LOC100776168 (AAA+ ATPase domain-containing protein), Glycine max [A0A0R0EXW6]

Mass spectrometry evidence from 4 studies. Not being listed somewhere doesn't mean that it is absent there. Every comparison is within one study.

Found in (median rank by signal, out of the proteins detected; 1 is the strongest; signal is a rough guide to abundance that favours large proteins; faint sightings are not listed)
  root  #430 of 5500 (1 study)
  radicle  #390 of 3100 (1 study)
  tofu  #480 of 1300 (1 study)
  leaf  #940 of 1900 (1 study)